**H16_A2592 (Ferredoxin--NADP reductase 2) in Cupriavidus necator**

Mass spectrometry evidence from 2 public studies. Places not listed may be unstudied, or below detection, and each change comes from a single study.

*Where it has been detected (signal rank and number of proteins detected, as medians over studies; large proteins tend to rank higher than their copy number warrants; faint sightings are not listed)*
• cultured cells — rank 350 of 3100 (2 studies, 200 to 500)

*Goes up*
• Cupriavidus necator H16 cells from substrate-limited chemostats; dilution rate 0.25 per h vs 0.05 per h, both fructose-limited: 2.3x (n=4)

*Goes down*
• Cupriavidus necator H16 strain 2071 autotrophic cultures; 5% CO2 vs 0.05% CO2: 1.8x (n=3)